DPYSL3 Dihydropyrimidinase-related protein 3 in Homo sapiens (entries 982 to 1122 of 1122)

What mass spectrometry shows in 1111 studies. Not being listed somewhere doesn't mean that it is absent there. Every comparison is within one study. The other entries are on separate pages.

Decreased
• squamous cell carcinoma vs basal cell carcinoma, in tumour interstitial fluid from human skin tumour biopsies: 4.3-fold (n=7)
• 32 °C vs 37 °C in non-silencing control cells, in human U-2 OS osteosarcoma cells: 1.5-fold (n=4)
• FLCN-deficient vs FLCN-reconstituted, in human UOK257 renal carcinoma cells: quantified only in FLCN rescued (n=2)
• etoposide-resistant WERI-ETOR vs parental WERI-RB1, in human WERI-RB1 retinoblastoma cells: 7.4-fold (n=5)

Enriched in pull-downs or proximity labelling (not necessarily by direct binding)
• BirA*-FLAG-HDLBP induced (doxycycline) vs uninduced, both with biotin, in streptavidin pull-downs of biotinylated proteins from human HEK293 Flp-In T-REx cells carrying BirA*-FLAG-HDLBP: quantified only in HDLBP BioID (n=2)
• RNPS1 C-terminal deletion-TurboID vs NLS-TurboID control, in streptavidin pull-downs of biotinylated proteins from human HEK293 Flp-In T-REx cells expressing FLAG-TurboID constructs: quantified only in RNPS1 DelC (n=4)
• RNPS1 RRM-TurboID vs NLS-TurboID control, in streptavidin pull-downs of biotinylated proteins from human HEK293 Flp-In T-REx cells expressing FLAG-TurboID constructs: quantified only in RNPS1 RRM (n=4)
• TurboID-SCAPER pull-down vs untagged cells, both with combretastatin A4, in streptavidin pull-downs of biotinylated proteins from human Flp-In T-REx HEK293 cells: 15-fold (n=2)
• GFP-NRBP1 pull-down vs wild-type cells (no GFP), untreated, in anti-GFP pull-downs from human HEK293 cells: 2.4-fold (n=5, technical repeats)
• HA-miniTurboID-DPP9 S730A pull-down vs cells without bait, both with thapsigargin, in streptavidin pull-downs of biotinylated proteins from human HEK293 DPP9 knockout Flp-In T-REx cells: 18-fold (n=2)
• anti-CCT3 IP vs mock IgG IP, cytoplasmic fraction, in pull-downs from the cytoplasmic fraction of DSP-crosslinked human HEK293-F cells: 18-fold (n=4)
• FICD-FLAG pull-down vs untagged FICD control, in anti-FLAG pull-downs from human HEK293T cells co-expressing FICD and PLD3: 2.7-fold (n=3)
• CP110 pull-down vs no-antibody control, in centrosome-bait immunoprecipitates from iPSC-derived human neurons (day 40): 2.7-fold (n=4)
• Tks5-BirA* pull-down vs BirA* alone pull-down, in avidin pull-downs of biotinylated proteins from human MDA-MB-231 breast cancer cells stably expressing BirA* fusions, grown on gelatin with biotin: 4.6-fold (n=2)
• DeltaPX-Tks5-BirA* pull-down vs BirA* alone pull-down, in avidin pull-downs of biotinylated proteins from human MDA-MB-231 breast cancer cells stably expressing BirA* fusions, grown on gelatin with biotin: 13-fold (n=2)
• APEX2-CCNF biotinylation with biotin-phenol vs without biotin-phenol, in streptavidin pull-downs from human SH-SY5Y cells stably expressing myc-APEX2-CCNF: 3-fold (n=3)
• HA-FLAG-CCNF pull-down vs HA-FLAG-TBC1D7 pull-down, in anti-HA pull-downs from human SH-SY5Y cells stably expressing HA-FLAG-tagged proteins: quantified only in CCNF bait (n=3)
• MCL1 pull-down vs control IgG, in control siRNA cells, in immunoprecipitates from human U2OS cells: quantified only in MCL1 IP, control siRNA (n=3)
• MCL1 pull-down vs control IgG, in HUWE1 siRNA cells, in immunoprecipitates from human U2OS cells: quantified only in MCL1 IP, HUWE1 knockdown (n=3)
• FRS2-APEX2 pull-down vs FRS2-mNeonGreen no-APEX control, in serum-free medium, in streptavidin pull-downs of biotin-phenol-labeled proteins from human UW228 medulloblastoma cells expressing FRS2 fusions: 3.3-fold (n=3)

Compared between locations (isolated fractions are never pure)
• primary adipocytes vs stromal vascular fraction, in Homo sapiens: 12-fold lower (n=7)
• EV-rich SEC fraction vs bulk protein SEC fraction, in Homo sapiens ascites: 7.9-fold higher (n=12)
• density fraction 4 (endo-lysosomal-enriched EVs) vs fraction 1 (plasma membrane-enriched EVs), in extracellular vesicles isolated by density gradient from postmortem brain tissue of individuals with Alzheimer's disease: 1.9-fold lower (n=8)
• density fraction 7 (mitochondria-enriched EVs) vs fraction 4 (endo-lysosomal-enriched EVs), in extracellular vesicles isolated by density gradient from postmortem brain tissue of individuals with Alzheimer's disease: 1.7-fold lower (n=8)
• density fraction 8 vs fraction 1, in extracellular vesicles isolated by density gradient from postmortem brain tissue of individuals with Alzheimer's disease: 2-fold lower (n=5)
• CAF secretome vs colorectal cancer cell secretome, in Homo sapiens culture medium: 1.4-fold higher (n=9)
• P1 subpopulation vs unfractionated bulk sEVs, in Homo sapiens cardiac progenitor cells extracellular vesicles: 1.7-fold lower (n=4)
• isolated cerebral vessels vs bulk cortical tissue, in cortical brain tissue of healthy adult humans: 17-fold lower (n=4)
• DCX-YFP high vs DCX-YFP negative cells, time point 1, in FACS-sorted cells from human cerebral organoids carrying a DCX-YFP reporter: 4.1-fold higher (n=3)
• DCX-YFP positive vs negative cells, time point 2, in FACS-sorted cells from human cerebral organoids carrying a DCX-YFP reporter: 5.7-fold higher (n=3)
• DCX-YFP positive vs negative cells, time point 3, in FACS-sorted cells from human cerebral organoids carrying a DCX-YFP reporter: 3.3-fold higher (n=3)
• cortical plate vs ventricular zone, in microdissected layers of human developing neocortex: 2.6-fold higher (n=4, technical repeats)
• cultured fibroblasts vs cultured keratinocytes, in Homo sapiens: 9.5-fold higher (n=5)
• embryonic stem cells vs foreskin fibroblasts, in Homo sapiens: 2.1-fold higher (n=3)
• FOXJ1-positive vs FOXJ1-negative epithelium, in laser-microdissected epithelial cells from human fallopian tube lesions and high-grade serous carcinoma: 2.1-fold lower (n=25)
• fibroblasts vs embryonic stem cells, in Homo sapiens: 5.2-fold lower (n=3)
• fibroblastic focus vs adjacent alveoli, in Homo sapiens: 3.1-fold higher (n=6)
• fibroblastic foci vs IPF alveoli, in laser-capture microdissected formalin-fixed lung tissue from humans: 2.7-fold higher (n=12)
• fibroblasts vs iPSCs, in Homo sapiens: 1.7-fold lower (n=3)
• foreskin fibroblasts vs H9 embryonic stem cells, in Homo sapiens: 2.2-fold lower (n=3)
• foreskin fibroblasts vs HS980 embryonic stem cells, in Homo sapiens: 1.9-fold lower (n=3)
• nuclear vs cytoplasmic fraction, mock-infected, in Homo sapiens foreskin fibroblasts: 9.2-fold lower (n=3)
• tumor cell regions vs cancer-associated fibroblast regions, in Homo sapiens: 14-fold lower (n=3)
• yellow vs red HAVOC partition, in FFPE IDH-wild-type glioblastoma tissue sections: 1.5-fold higher (n=3)
• immortalized HCMEC/D3 cells vs primary HBMVEC, in Homo sapiens: 1.8-fold lower (n=3)
• HCT116 vs HCT15 cells, both with BSA vehicle, in Homo sapiens: 2-fold lower (n=6)
• nuclear fraction vs cytoplasmic fraction, in Homo sapiens HEK293F cells: 5.9-fold lower (n=4)
• hepatic stellate cells vs hepatocytes, in Homo sapiens: 12-fold higher (n=3)
• HepG2 cells vs PH5CH hepatocytes, in Homo sapiens: 2.7-fold lower (n=3)
• HT-29 cells vs iPSCs, in Homo sapiens: 12-fold lower (n=3)
• HUVECs vs iPSCs, in Homo sapiens: 2.8-fold lower (n=3)
• hiPS cells vs HEK293 cells, both carrying inducible KRAB-dCas9, in Homo sapiens: 14-fold higher (n=3)
• neurites vs somata, wild-type ZNF804A, in Homo sapiens iPSC-derived cortical neurons: 1.8-fold higher (n=5)
• KURAMOCHI vs OVSAHO cells, in Homo sapiens: quantified only in KURAMOCHI (n=6)
• KURAMOCHI vs CAOV3 cells, in Homo sapiens: 15-fold higher (n=6)
• CD44-negative GLAST-negative oligodendrocyte-like cells vs CD44-positive GLAST-positive astrocyte-like cells, in sorted cells of the IDH1-mutant astrocytoma-derived line LGG275 after growth factor withdrawal: 2-fold lower (n=3)
• liver sinusoidal endothelial cells vs hepatocytes, in Homo sapiens: 3-fold higher (n=3)
• extracellular vesicle fraction vs soluble factor fraction, in serum-free conditioned medium of human MRC5 lung fibroblasts: 2.3-fold lower (n=5)
• nucleus vs whole cell input, in human neural stem cells: 3-fold lower (n=4)
• nucleus vs cytosol, in human neural stem cells: 3.6-fold lower (n=4)
• hSYN1::dTomato+ neurons vs SOX2::EGFP+ progenitors at day 40, in Homo sapiens: 2.5-fold higher (n=3)
• hSYN1::dTomato+ neurons vs SOX2::EGFP+ progenitors at day 60, in Homo sapiens: 1.7-fold higher (n=3)
• hSYN1::dTomato+ neurons vs SOX2::EGFP+ progenitors at day 90, in Homo sapiens: 1.5-fold higher (n=3)
• hSYN1::dTomato+ neurons vs SOX2::EGFP+ progenitors at day 120, in Homo sapiens: 1.4-fold higher (n=3)
• large EVs vs small EVs, both from non-demented controls, in Homo sapiens prefrontal cortex: 12-fold higher (n=3, technical repeats)
• RKO cells vs iPSCs, in Homo sapiens: 15-fold lower (n=3)
• type II vs type I fibers, before training, in Homo sapiens skeletal muscle: 6-fold lower (n=12)
• type II vs type I fibers, before training, in Homo sapiens skeletal muscle: 4.8-fold lower (n=12)
• fast-twitch vs slow-twitch fibers, before training, in Homo sapiens skeletal muscle fibers: 44-fold lower (n=5)
• skull vs pelvis, in Homo sapiens: 2.6-fold higher (n=15)
• skull vs vertebra, in Homo sapiens: 2.5-fold higher (n=15)
• tumor cell compartment vs stroma compartment, primary tumor, in Homo sapiens: 9.5-fold lower (n=12)
• large extracellular vesicles vs cell lysate, in human SW480 colorectal cancer cells: 2.8-fold lower (n=3)
• small membrane-bound remnants vs cell lysate, in human SW480 colorectal cancer cells: 2-fold lower (n=3)
• small extracellular vesicles vs cell lysate, in human SW620 colorectal cancer cells: 2.2-fold lower (n=3)
• extruded nanovesicles vs whole cell lysate, in Homo sapiens trophectoderm stem cells: 6.7-fold lower (n=5)
• type 2 vs type 1 fibres, before training, in Homo sapiens: 2.4-fold lower (n=5)
• visceral vs subcutaneous adipose tissue, in Homo sapiens: 2.6-fold higher (n=32)
• whole adipose tissue vs stromal vascular fraction, in Homo sapiens: 2-fold lower (n=7)
• purified myelin vs white matter homogenate, in Homo sapiens white matter: 5.2-fold lower (n=2)

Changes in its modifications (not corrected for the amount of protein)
• S259 phosphorylation (Q14195): 4 days vs 0 min of differentiation, in human pluripotent stem cells differentiating into cerebral organoids: 1.6-fold lower (n=4)
• S259 phosphorylation (Q14195): 8 days vs 0 min of differentiation, in human pluripotent stem cells differentiating into cerebral organoids: 1.6-fold lower (n=4)
• S402 phosphorylation (Q14195): 10% serum (10 min) vs untreated, in human cardiac myocytes (HCM) in culture: 50-fold lower (n=4)
• S472 phosphorylation (Q14195): DYRK1A(WT)-SFB overexpression vs parental, in human RPE-1 retinal pigment epithelial cells: 2-fold lower (n=4)
• S472 phosphorylation (Q14195): kinase-dead DYRK1A(K188R)-SFB vs wild-type DYRK1A-SFB overexpression, in human RPE-1 retinal pigment epithelial cells: 1.4-fold higher (n=4)
• S518 phosphorylation (Q14195): CT45 siRNA vs control siRNA, untreated, in human 59M ovarian cancer cells: 1.8-fold higher (n=4)
• S518 phosphorylation (Q14195): 10% serum (10 min) vs untreated, in human cardiac myocytes (HCM) in culture: 1.6-fold lower (n=4)
• S518 phosphorylation (Q14195): 10% serum (10 min) vs untreated, in human HaCaT cells: 3.3-fold lower (n=4)
• S518 phosphorylation (Q14195): doxycycline-induced KRAS G12D vs vehicle, in human iPSC-derived alveolar epithelial type 2 cells carrying doxycycline-inducible KRAS G12D: 1.4-fold lower (n=4)
• S518 phosphorylation (Q14195): USP7 inhibitor (2 h) vs untreated, in human retinal pigment epithelial cells: 1.8-fold higher (n=3)
• S518 phosphorylation (Q14195): USP7 inhibitor (4 h) vs untreated, in human retinal pigment epithelial cells: 2.3-fold higher (n=2)
• S518 phosphorylation (Q14195): okadaic acid vs untreated, in human retinal pigment epithelial cells: 2.1-fold higher (n=3)
• S518 phosphorylation (Q14195): DYRK1A(WT)-SFB overexpression vs parental, in human RPE-1 retinal pigment epithelial cells: 2-fold lower (n=4)
• S518 phosphorylation (Q14195): kinase-dead DYRK1A(K188R)-SFB vs wild-type DYRK1A-SFB overexpression, in human RPE-1 retinal pigment epithelial cells: 1.8-fold higher (n=4)
• S518 phosphorylation (Q14195): 8 days vs 0 min of differentiation, in human pluripotent stem cells differentiating into cerebral organoids: 1.7-fold lower (n=4)
• S518 and/or S522 phosphorylation (Q14195): roscovitine (10 µM, 48 h) vs DMSO, in human U2OS cells: 1.4-fold lower (n=3)
• S522 phosphorylation (Q14195): CT45 siRNA vs control siRNA, untreated, in human 59M ovarian cancer cells: 1.7-fold higher (n=4)
• S522 phosphorylation (Q14195): RICTOR shRNA vs scrambled shRNA, both not irradiated, in human ACHN kidney cancer cells with RICTOR shRNA vs human ACHN kidney cancer cells with scrambled shRNA: 4.4-fold lower (n=4)
• S522 phosphorylation (Q14195): RICTOR shRNA vs scrambled shRNA, both after ionizing irradiation, in human ACHN kidney cancer cells with RICTOR shRNA vs human ACHN kidney cancer cells with scrambled shRNA: 3.4-fold lower (n=4)
• S522 phosphorylation (Q14195): 10% serum (10 min) vs untreated, in human DLD-1 cells: 1.7-fold lower (n=4)
• S522 phosphorylation (Q14195): advanced heart failure vs non-failing control, in left ventricle myocardium of adult humans: 2.4-fold higher (n=8)
• S522 phosphorylation (Q14195): pancreatic tumor vs non-tumor tissue, in human pancreatic tissue: 5.6-fold higher (n=15)
• S522 phosphorylation (Q14195): DYRK1B-SFB overexpression (doxycycline, 36 h) vs DYRK1B control line, in human RPE1 epithelial cells: 1.4-fold lower (n=2)
• S522 phosphorylation (Q14195): 2 µM rosiglitazone vs solvent control, in differentiated human SGBS adipocytes at day 12: 3.4-fold lower (n=4)
• S522 phosphorylation (Q14195): differentiated adipocytes (solvent) vs preadipocytes, in differentiated human SGBS adipocytes at day 12 vs human SGBS preadipocytes: 1.7-fold higher (n=4)
• S522 phosphorylation (Q14195): 8 days vs 0 min of differentiation, in human pluripotent stem cells differentiating into cerebral organoids: 1.7-fold lower (n=4)
• S536 phosphorylation (Q14195): 10% serum (10 min) vs untreated, in human ML-1 cells: 5.5-fold higher (n=4)
• S536 phosphorylation (Q14195): 10 µM ALGERNON (72 h) vs untreated, in human U251 glioblastoma cells: 2.3-fold higher (n=4)
• S539 phosphorylation (Q14195): okadaic acid vs untreated, in human retinal pigment epithelial cells: 2-fold higher (n=3)
• S541 phosphorylation (Q14195): 10% serum (10 min) vs untreated, in human DLD-1 cells: 26-fold lower (n=4)
• S541 phosphorylation (Q14195): 10% serum (10 min) vs untreated, in human ML-1 cells: 1.6-fold lower (n=4)
• S551 phosphorylation (Q14195): 10% serum (10 min) vs untreated, in human cardiac myocytes (HCM) in culture: 2.4-fold higher (n=4)
• S568 phosphorylation (Q14195): 10% serum (10 min) vs untreated, in human ML-1 cells: 6.2-fold higher (n=4)
• S568 phosphorylation (Q14195): DYRK1A(WT)-SFB overexpression vs parental, in human RPE-1 retinal pigment epithelial cells: 2.4-fold lower (n=4)
• S568 phosphorylation (Q14195): kinase-dead DYRK1A(K188R)-SFB vs wild-type DYRK1A-SFB overexpression, in human RPE-1 retinal pigment epithelial cells: 1.7-fold higher (n=4)
• S570 phosphorylation (Q14195): DYRK1A(WT)-SFB overexpression vs parental, in human RPE-1 retinal pigment epithelial cells: 1.4-fold lower (n=4)
• T507 phosphorylation (Q14195): doxycycline-induced KRAS G12D vs vehicle, in human iPSC-derived alveolar epithelial type 2 cells carrying doxycycline-inducible KRAS G12D: 1.5-fold lower (n=4)
• T509 phosphorylation (Q14195): cardiac progenitor cell EVs (30 min) vs PBS, in human HMEC-1 microvascular endothelial cells: 2-fold lower (n=3)
• T509 phosphorylation (Q14195): USP7 inhibitor (2 h) vs untreated, in human retinal pigment epithelial cells: 1.3-fold higher (n=3)
• T509 phosphorylation (Q14195): USP7 inhibitor (4 h) vs untreated, in human retinal pigment epithelial cells: 1.7-fold higher (n=2)
• T509 phosphorylation (Q14195): okadaic acid vs untreated, in human retinal pigment epithelial cells: 1.7-fold higher (n=3)
• T509 phosphorylation (Q14195): 2 µM rosiglitazone vs solvent control, in differentiated human SGBS adipocytes at day 12: 14-fold higher (n=4)
• T509 phosphorylation (Q14195): differentiated adipocytes (solvent) vs preadipocytes, in differentiated human SGBS adipocytes at day 12 vs human SGBS preadipocytes: 7.7-fold lower (n=4)
• T514 phosphorylation (Q14195): CT45 siRNA vs control siRNA, untreated, in human 59M ovarian cancer cells: 1.7-fold higher (n=4)
• T514 phosphorylation (Q14195): 10% serum (10 min) vs untreated, in human cardiac myocytes (HCM) in culture: 1.6-fold lower (n=4)
• T514 phosphorylation (Q14195): 10% serum (10 min) vs untreated, in human HaCaT cells: 3.1-fold lower (n=4)
• T514 phosphorylation (Q14195): Salmonella infection (30 min) vs uninfected, in human HCT116 cells: 2.1-fold lower (n=3)
• T514 phosphorylation (Q14195): doxycycline-induced KRAS G12D vs vehicle, in human iPSC-derived alveolar epithelial type 2 cells carrying doxycycline-inducible KRAS G12D: 1.5-fold lower (n=4)
• T514 phosphorylation (Q14195): USP7 inhibitor (2 h) vs untreated, in human retinal pigment epithelial cells: 1.8-fold higher (n=3)
• T514 phosphorylation (Q14195): USP7 inhibitor (4 h) vs untreated, in human retinal pigment epithelial cells: 2.2-fold higher (n=2)
• T514 phosphorylation (Q14195): okadaic acid vs untreated, in human retinal pigment epithelial cells: 3.1-fold higher (n=3)
• T514 phosphorylation (Q14195): DYRK1A(WT)-SFB overexpression vs parental, in human RPE-1 retinal pigment epithelial cells: 1.5-fold lower (n=4)
• T514 phosphorylation (Q14195): 4 days vs 0 min of differentiation, in human pluripotent stem cells differentiating into cerebral organoids: 1.4-fold lower (n=4)
• T514 phosphorylation (Q14195): 8 days vs 0 min of differentiation, in human pluripotent stem cells differentiating into cerebral organoids: 1.8-fold lower (n=4)
• T514 and/or S518 phosphorylation (Q14195): 2 µM rosiglitazone vs solvent control, in differentiated human SGBS adipocytes at day 12: 3-fold lower (n=4)
• T524 phosphorylation (Q14195): USP7 inhibitor (2 h) vs untreated, in human retinal pigment epithelial cells: 1.4-fold higher (n=3)
• T524 phosphorylation (Q14195): USP7 inhibitor (4 h) vs untreated, in human retinal pigment epithelial cells: 1.7-fold higher (n=2)
• T524 phosphorylation (Q14195): okadaic acid vs untreated, in human retinal pigment epithelial cells: 1.6-fold higher (n=3)
• T524 phosphorylation (Q14195): DYRK1B-SFB overexpression (doxycycline, 36 h) vs DYRK1B control line, in human RPE1 epithelial cells: 1.3-fold lower (n=2)
• T524 phosphorylation (Q14195): 8 days vs 0 min of differentiation, in human pluripotent stem cells differentiating into cerebral organoids: 1.7-fold lower (n=4)
• Y499 phosphorylation (Q14195): doxycycline-induced KRAS G12D vs vehicle, in human iPSC-derived alveolar epithelial type 2 cells carrying doxycycline-inducible KRAS G12D: 1.3-fold lower (n=4)